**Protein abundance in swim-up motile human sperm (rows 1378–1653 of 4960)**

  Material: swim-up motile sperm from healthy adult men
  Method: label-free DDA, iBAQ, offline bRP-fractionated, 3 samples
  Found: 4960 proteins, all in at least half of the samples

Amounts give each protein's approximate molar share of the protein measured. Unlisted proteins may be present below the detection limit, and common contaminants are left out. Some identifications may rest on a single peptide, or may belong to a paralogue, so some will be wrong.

Rank	Symbol	Name	Share (ppm)	Seen in
1378	SH3GL3	Endophilin-A3	67	3/3
1379	C1orf185	Uncharacterized protein C1orf185	67	3/3
1380	DDI1	Protein DDI1 homolog 1	67	3/3
1381	PRNP	Major prion protein	67	3/3
1382	PRSS55	Serine protease 55	67	3/3
1383	RAB4B	Ras-related protein Rab-4B	67	3/3
1384	IQCG	Dynein regulatory complex protein 9	67	3/3
1385	SYNGR1	Synaptogyrin-1	67	3/3
1386	SARAF	Store-operated calcium entry-associated regulatory factor	67	3/3
1387	DEFB106A	Beta-defensin 106	67	3/3
1388	FLNB	Filamin-B	66	3/3
1389	DDX39A	ATP-dependent RNA helicase DDX39A	66	3/3
1390	GEMIN4	Gem-associated protein 4	66	3/3
1391	QRICH2	Glutamine-rich protein 2	66	3/3
1392	LPCAT3	Lysophospholipid acyltransferase 5	65	3/3
1393	MAT2B	Methionine adenosyltransferase 2 subunit beta	65	3/3
1394	TMEM30A	Cell cycle control protein 50A	65	3/3
1395	RABGGTA	Geranylgeranyl transferase type-2 subunit alpha	65	3/3
1396	SCAMP4	Secretory carrier-associated membrane protein 4	65	3/3
1397	HNRNPA2B1	Heterogeneous nuclear ribonucleoproteins A2/B1	65	3/3
1398	ARPC1A	Actin-related protein 2/3 complex subunit 1A	65	3/3
1399	FDXR	NADPH:adrenodoxin oxidoreductase, mitochondrial	65	3/3
1400	GSTO1	Glutathione S-transferase omega-1	64	2/3
1401	DNAJB4	DnaJ homolog subfamily B member 4	64	3/3
1402	PRSS12	Neurotrypsin	64	3/3
1403	DNAJA1	DnaJ homolog subfamily A member 1	64	3/3
1404	SACM1L	Phosphatidylinositol-3-phosphatase SAC1	64	3/3
1405	ALDH1A3	Retinaldehyde dehydrogenase 3	64	3/3
1406	IQCA1	Dynein regulatory complex protein 11	64	3/3
1407	CRYZ	Quinone oxidoreductase	64	3/3
1408	C10orf120	Uncharacterized protein C10orf120	64	2/3
1409	SLC25A35	Solute carrier family 25 member 35	64	3/3
1410	PGM3	Phosphoacetylglucosamine mutase	64	3/3
1411	H3-5	Histone H3.3C	64	3/3
1412	PDCD5	Programmed cell death protein 5	64	2/3
1413	IMPDH2	Inosine-5'-monophosphate dehydrogenase 2	63	3/3
1414	COPA	Coatomer subunit alpha	63	3/3
1415	MAPK1	Mitogen-activated protein kinase 1	63	3/3
1416	CEP76	Centrosomal protein of 76 kDa	63	3/3
1417	STRAP	Serine-threonine kinase receptor-associated protein	63	3/3
1418	RAB27A	Ras-related protein Rab-27A	63	3/3
1419	DARS2	Aspartate--tRNA ligase, mitochondrial	63	3/3
1420	OXSM	3-oxoacyl-[acyl-carrier-protein] synthase, mitochondrial	62	3/3
1421	EIF2S1	Eukaryotic translation initiation factor 2 subunit 1	62	3/3
1422	AGTRAP	Type-1 angiotensin II receptor-associated protein	62	2/3
1423	CBY2	Protein chibby homolog 2	62	3/3
1424	TEX55	Testis-specific expressed protein 55	62	2/3
1425	IBA57	Iron-sulfur cluster assembly factor IBA57, mitochondrial	62	3/3
1426	BLMH	Bleomycin hydrolase	62	3/3
1427	CCDC159	Coiled-coil domain-containing protein 159	62	3/3
1428	RAP1B/RAP1BL	Ras-related protein Rap-1b	61	3/3
1429	SPAG16	Sperm-associated antigen 16 protein	61	3/3
1430	SMS	Spermine synthase	61	3/3
1431	SPMAP1	Sperm microtubule associated protein 1	61	3/3
1432	CARM1	Histone-arginine methyltransferase CARM1	61	3/3
1433	MTX1	Metaxin-1	61	3/3
1434	MROH7	Maestro heat-like repeat-containing protein family member 7	61	3/3
1435	ERO1B	ERO1-like protein beta	61	3/3
1436	RAC1	Ras-related C3 botulinum toxin substrate 1	61	2/3
1437	TTLL12	Tubulin--tyrosine ligase-like protein 12	61	3/3
1438	MAP2K2	Dual specificity mitogen-activated protein kinase kinase 2	61	3/3
1439	RIDA	2-iminobutanoate/2-iminopropanoate deaminase	61	3/3
1440	PPP1R2	Protein phosphatase inhibitor 2	61	3/3
1441	GGACT	Gamma-glutamylaminecyclotransferase	61	3/3
1442	ACTL10	Actin-like protein 10	61	3/3
1443	ATIC	Bifunctional purine biosynthesis protein ATIC	61	3/3
1444	TTC29	Tetratricopeptide repeat protein 29	60	3/3
1445	COPZ1	Coatomer subunit zeta-1	60	3/3
1446	SNRPD3	Small nuclear ribonucleoprotein Sm D3	60	3/3
1447	COMT	Catechol O-methyltransferase	60	2/3
1448	MMAB	Corrinoid adenosyltransferase MMAB	60	3/3
1449	PLA2G6	85/88 kDa calcium-independent phospholipase A2	60	3/3
1450	SPATA4	Spermatogenesis-associated protein 4	60	3/3
1451	EIF3K	Eukaryotic translation initiation factor 3 subunit K	60	3/3
1452	TKTL2	Transketolase-like protein 2	60	3/3
1453	PREB	Guanine nucleotide-exchange factor SEC12	60	3/3
1454	CFAP157	Cilia- and flagella-associated protein 157	60	3/3
1455	CHDH	Choline dehydrogenase, mitochondrial	60	3/3
1456	TMCO5A	Transmembrane and coiled-coil domain-containing protein 5A	60	3/3
1457	CENPA	Histone H3-like centromeric protein A	60	3/3
1458	PHPT1	14 kDa phosphohistidine phosphatase	60	2/3
1459	MYO6	Unconventional myosin-VI	59	3/3
1460	PPP4C	Serine/threonine-protein phosphatase 4 catalytic subunit	59	3/3
1461	SH3BGRL3	SH3 domain-binding glutamic acid-rich-like protein 3	59	3/3
1462	LMAN1	Protein ERGIC-53	59	3/3
1463	HM13	Signal peptide peptidase	59	3/3
1464	ARPC5	Actin-related protein 2/3 complex subunit 5	59	3/3
1465	PATE4	Prostate and testis expressed protein 4	59	2/3
1466	GNB2	Guanine nucleotide-binding protein G(I)/G(S)/G(T) subunit beta-2	59	3/3
1467	PITHD1	PITH domain-containing protein 1	59	3/3
1468	PRR30	Proline-rich protein 30	59	3/3
1469	SSR1	Translocon-associated protein subunit alpha	59	3/3
1470	CNPY2	Protein canopy homolog 2	59	3/3
1471	BUB3	Mitotic checkpoint protein BUB3	59	3/3
1472	VPS35	Vacuolar protein sorting-associated protein 35	59	3/3
1473	S100P	Protein S100-P	59	2/3
1474	MACROH2A1	Core histone macro-H2A.1	59	3/3
1475	ETFRF1	Electron transfer flavoprotein regulatory factor 1	59	2/3
1476	CMPK2	UMP-CMP kinase 2, mitochondrial	59	3/3
1477	IQGAP1	Ras GTPase-activating-like protein IQGAP1	59	3/3
1478	CPTP	Ceramide-1-phosphate transfer protein	59	3/3
1479	EEF1A2	Elongation factor 1-alpha 2	58	3/3
1480	ANKEF1	Ankyrin repeat and EF-hand domain-containing protein 1	58	3/3
1481	SPMAP2L	Sperm microtubule associated protein 2-like	58	3/3
1482	DCTN6	Dynactin subunit 6	58	3/3
1483	NT5C	5'(3')-deoxyribonucleotidase, cytosolic type	58	3/3
1484	NARS1	Asparagine--tRNA ligase, cytoplasmic	58	3/3
1485	AHSA1	Activator of 90 kDa heat shock protein ATPase homolog 1	58	3/3
1486	PPP2R5A	Serine/threonine-protein phosphatase 2A 56 kDa regulatory subunit alpha isoform	58	3/3
1487	ADRM1	Proteasomal ubiquitin receptor ADRM1	58	3/3
1488	CFAP91	Cilia- and flagella-associated protein 91	58	3/3
1489	DNAH10	Dynein axonemal heavy chain 10	58	3/3
1490	CEACAM1	Cell adhesion molecule CEACAM1	58	2/3
1491	TXNRD1	Thioredoxin reductase 1, cytoplasmic	58	3/3
1492	ANTXRL	Anthrax toxin receptor-like	57	3/3
1493	EPHX2	Bifunctional epoxide hydrolase 2	57	3/3
1494	EIF3C/EIF3CL	Eukaryotic translation initiation factor 3 subunit C	57	3/3
1495	PRSS8	Prostasin	57	3/3
1496	ELAPOR1	Endosome/lysosome-associated apoptosis and autophagy regulator 1	57	3/3
1497	DNAH6	Dynein axonemal heavy chain 6	57	3/3
1498	DEFB105A	Beta-defensin 105	57	2/3
1499	SAXO5	Stabilizer of axonemal microtubules 5	57	3/3
1500	ALDH1L1	Cytosolic 10-formyltetrahydrofolate dehydrogenase	57	3/3
1501	PLBD1	Phospholipase B-like 1	57	3/3
1502	ALDH4A1	Delta-1-pyrroline-5-carboxylate dehydrogenase, mitochondrial	57	3/3
1503	LMNTD2	Lamin tail domain-containing protein 2	57	3/3
1504	NUP43	Nucleoporin Nup43	57	3/3
1505	SMOC1	SPARC-related modular calcium-binding protein 1	57	3/3
1506	DYNLL2	Dynein light chain 2, cytoplasmic	57	2/3
1507	GLIPR2	Golgi-associated plant pathogenesis-related protein 1	57	3/3
1508	STPG1	O(6)-methylguanine-induced apoptosis 2	57	3/3
1509	CYB5D1	Cytochrome b5 domain-containing protein 1	56	3/3
1510	CLEC3B	Tetranectin	56	3/3
1511	DNAI3	Dynein axonemal intermediate chain 3	56	3/3
1512	CD9	CD9 antigen	56	3/3
1513	CST4/CST1	Cystatin-S	56	2/3
1514	TM9SF2	Transmembrane 9 superfamily member 2	56	3/3
1515	HSPBP1	Hsp70-binding protein 1	56	3/3
1516	PPM1G	Protein phosphatase 1G	56	3/3
1517	EHD1	EH domain-containing protein 1	56	3/3
1518	ARCN1	Coatomer subunit delta	56	3/3
1519	BBOF1	Basal body-orientation factor 1	56	3/3
1520	DRC7	Dynein regulatory complex subunit 7	55	3/3
1521	COPB2	Coatomer subunit beta'	55	3/3
1522	PMPCB	Mitochondrial-processing peptidase subunit beta	55	3/3
1523	CXorf65	Uncharacterized protein CXorf65	55	3/3
1524	NUDT2	Bis(5'-nucleosyl)-tetraphosphatase [asymmetrical]	55	3/3
1525	FAF2	FAS-associated factor 2	55	3/3
1526	ALMS1	Centrosome-associated protein ALMS1	55	3/3
1527	PRPS2	Ribose-phosphate pyrophosphokinase 2	55	3/3
1528	SRPRB	Signal recognition particle receptor subunit beta	55	3/3
1529	TEX26	Testis-expressed protein 26	55	3/3
1530	PRKAG1	5'-AMP-activated protein kinase subunit gamma-1	55	3/3
1531	ARPC1B	Actin-related protein 2/3 complex subunit 1B	55	3/3
1532	STAT1	Signal transducer and activator of transcription 1-alpha/beta	54	3/3
1533	KPNA1	Importin subunit alpha-5	54	3/3
1534	PSMD9	26S proteasome non-ATPase regulatory subunit 9	54	3/3
1535	ATP8B3	Phospholipid-transporting ATPase IK	54	3/3
1536	UAP1	UDP-N-acetylhexosamine pyrophosphorylase	54	3/3
1537	PDE6D	Retinal rod rhodopsin-sensitive cGMP 3',5'-cyclic phosphodiesterase subunit delta	54	3/3
1538	NDUFS7	NADH dehydrogenase [ubiquinone] iron-sulfur protein 7, mitochondrial	54	3/3
1539	THNSL1	Threonine synthase-like 1	53	3/3
1540	TMED1	Transmembrane emp24 domain-containing protein 1	53	3/3
1541	CAPN1	Calpain-1 catalytic subunit	53	3/3
1542	PFKL	ATP-dependent 6-phosphofructokinase, liver type	53	3/3
1543	POR	NADPH--cytochrome P450 reductase	53	3/3
1544	CPNE3	Copine-3	53	3/3
1545	HSFY1	Heat shock transcription factor, Y-linked	53	3/3
1546	OPA3	Optic atrophy 3 protein	53	3/3
1547	GOLT1B	Vesicle transport protein GOT1B	53	3/3
1548	AP2A2	AP-2 complex subunit alpha-2	53	3/3
1549	CAPZA2	F-actin-capping protein subunit alpha-2	53	3/3
1550	HEXA	Beta-hexosaminidase subunit alpha	53	3/3
1551	IDH3G	Isocitrate dehydrogenase [NAD] subunit gamma, mitochondrial	53	3/3
1552	CNPY3	Protein canopy homolog 3	53	3/3
1553	UCHL5	Ubiquitin carboxyl-terminal hydrolase isozyme L5	53	3/3
1554	PTGDS	Prostaglandin-H2 D-isomerase	53	3/3
1555	CFAP61	Cilia- and flagella-associated protein 61	53	3/3
1556	EIF2B1	Translation initiation factor eIF2B subunit alpha	53	3/3
1557	SEC63	Translocation protein SEC63 homolog	53	3/3
1558	ARPC4	Actin-related protein 2/3 complex subunit 4	53	3/3
1559	KRTCAP2	Dolichyl-diphosphooligosaccharide--protein glycosyltransferase subunit KCP2	53	3/3
1560	NAXE	NAD(P)H-hydrate epimerase	52	3/3
1561	PGM1	Phosphoglucomutase-1	52	3/3
1562	PCBP2	Poly(rC)-binding protein 2	52	3/3
1563	DNAH1	Dynein axonemal heavy chain 1	52	3/3
1564	CHKB	Choline/ethanolamine kinase	52	3/3
1565	IST1	IST1 homolog	52	3/3
1566	INPP1	Inositol polyphosphate 1-phosphatase	52	3/3
1567	LARS1	Leucine--tRNA ligase, cytoplasmic	52	3/3
1568	IQUB	IQ motif and ubiquitin-like domain-containing protein	52	3/3
1569	CCT8L2/CCT8L1P	T-complex protein 1 subunit theta-like 2	52	3/3
1570	GOLGA6A/GOLGA6B	Golgin subfamily A member 6A	51	3/3
1571	HACL1	2-hydroxyacyl-CoA lyase 1	51	3/3
1572	NAP1L1	Nucleosome assembly protein 1-like 1	51	3/3
1573	BTBD16	BTB/POZ domain-containing protein 16	51	3/3
1574	FBXO6	F-box only protein 6	51	3/3
1575	CFAP43	Cilia- and flagella-associated protein 43	51	3/3
1576	FER	Tyrosine-protein kinase Fer	51	3/3
1577	TBCD	Tubulin-specific chaperone D	51	3/3
1578	STXBP2	Syntaxin-binding protein 2	51	3/3
1579	WDR64	WD repeat-containing protein 64	51	3/3
1580	CAST	Calpastatin	51	3/3
1581	GSTCD	Glutathione S-transferase C-terminal domain-containing protein	51	3/3
1582	C17orf75	Protein Njmu-R1	51	3/3
1583	NDUFAF4	NADH dehydrogenase [ubiquinone] 1 alpha subcomplex assembly factor 4	51	3/3
1584	SUN3	SUN domain-containing protein 3	51	3/3
1585	PTDSS2	Phosphatidylserine synthase 2	51	3/3
1586	STPG4	Protein STPG4	51	3/3
1587	CBR4	3-oxoacyl-[acyl-carrier-protein] reductase	51	3/3
1588	RPS15	Small ribosomal subunit protein uS19	51	2/3
1589	NUBP1	Cytosolic Fe-S cluster assembly factor NUBP1	50	3/3
1590	STK11	Serine/threonine-protein kinase STK11	50	3/3
1591	PSIP1	PC4 and SFRS1-interacting protein	50	3/3
1592	NADK2	NAD kinase 2, mitochondrial	50	3/3
1593	MTX2	Metaxin-2	50	3/3
1594	LRRIQ4	Leucine-rich repeat and IQ domain-containing protein 4	50	3/3
1595	NDUFS8	NADH dehydrogenase [ubiquinone] iron-sulfur protein 8, mitochondrial	50	3/3
1596	DNAH2	Dynein axonemal heavy chain 2	50	3/3
1597	TIMM22	Mitochondrial import inner membrane translocase subunit Tim22	50	3/3
1598	MT-ND4	NADH-ubiquinone oxidoreductase chain 4	50	3/3
1599	TFG	Protein TFG	50	3/3
1600	MAEA	E3 ubiquitin-protein transferase MAEA	50	3/3
1601	CIMAP1D	Protein CIMAP1D	50	3/3
1602	TOMM20	Mitochondrial import receptor subunit TOM20 homolog	50	2/3
1603	STAT3	Signal transducer and activator of transcription 3	49	3/3
1604	CT47A1	Cancer/testis antigen 47A	49	3/3
1605	SEC14L2	SEC14-like protein 2	49	3/3
1606	FBXW9	F-box/WD repeat-containing protein 9	49	3/3
1607	RPL36AL/RPL36A	Ribosomal protein eL42-like	49	3/3
1608	STRADA	STE20-related kinase adapter protein alpha	49	3/3
1609	RCN2	Reticulocalbin-2	49	3/3
1610	PPP2R1B	Serine/threonine-protein phosphatase 2A 65 kDa regulatory subunit A beta isoform	49	3/3
1611	DYNC1H1	Cytoplasmic dynein 1 heavy chain 1	49	3/3
1612	LGALS3	Galectin-3	49	3/3
1613	AKAP14	A-kinase anchor protein 14	49	3/3
1614	NAGA	Alpha-N-acetylgalactosaminidase	49	3/3
1615	LRP2BP	LRP2-binding protein	49	3/3
1616	TEX54	Testis-expressed protein 54	49	3/3
1617	ACTR10	Actin-related protein 10	48	3/3
1618	SERPINA3	Alpha-1-antichymotrypsin	48	2/3
1619	EEFSEC	Selenocysteine-specific elongation factor	48	3/3
1620	SLC25A6	ADP/ATP translocase 3	48	3/3
1621	GALK1	Galactokinase	48	3/3
1622	BOLA2	BolA-like protein 2	48	3/3
1623	DNAJA3	DnaJ homolog subfamily A member 3, mitochondrial	48	3/3
1624	NEDD8	Ubiquitin-like protein NEDD8	48	3/3
1625	FAM228B	Protein FAM228B	48	2/3
1626	PRSS50	Probable threonine protease PRSS50	48	3/3
1627	KPNA6	Importin subunit alpha-7	47	3/3
1628	DDX3Y	ATP-dependent RNA helicase DDX3Y	47	3/3
1629	SLC25A24	Mitochondrial adenyl nucleotide antiporter SLC25A24	47	3/3
1630	COPB1	Coatomer subunit beta	47	3/3
1631	VTA1	Vacuolar protein sorting-associated protein VTA1 homolog	47	3/3
1632	ARFIP1	Arfaptin-1	47	3/3
1633	RAB3D	Ras-related protein Rab-3D	47	3/3
1634	ETFDH	Electron transfer flavoprotein-ubiquinone oxidoreductase, mitochondrial	47	3/3
1635	OSTC	Oligosaccharyltransferase complex subunit OSTC	47	3/3
1636	LRRC34	Leucine-rich repeat-containing protein 34	47	3/3
1637	DNAH12	Dynein axonemal heavy chain 12	47	3/3
1638	MORN3	MORN repeat-containing protein 3	47	3/3
1639	GAA	Lysosomal alpha-glucosidase	47	3/3
1640	MRPS14	Small ribosomal subunit protein uS14m	47	3/3
1641	DNAI7	Dynein axonemal intermediate chain 7	47	3/3
1642	HSD17B4	Peroxisomal multifunctional enzyme type 2	47	3/3
1643	GPR89A/GPR89B	Golgi pH regulator A	47	3/3
1644	NUDT4	Diphosphoinositol polyphosphate phosphohydrolase 2	46	3/3
1645	TMCO1	Calcium load-activated calcium channel	46	3/3
1646	MGST1	Microsomal glutathione S-transferase 1	46	2/3
1647	VPS26A	Vacuolar protein sorting-associated protein 26A	46	3/3
1648	HDDC3	Guanosine-3',5'-bis(diphosphate) 3'-pyrophosphohydrolase MESH1	46	3/3
1649	RPL10	Large ribosomal subunit protein uL16	46	3/3
1650	AGA	N(4)-(beta-N-acetylglucosaminyl)-L-asparaginase	46	3/3
1651	PPP3CA	Protein phosphatase 3 catalytic subunit alpha	46	3/3
1652	TMEM120A	Transmembrane protein 120A	46	3/3
1653	ATP1B1	Sodium/potassium-transporting ATPase subunit beta-1	46	3/3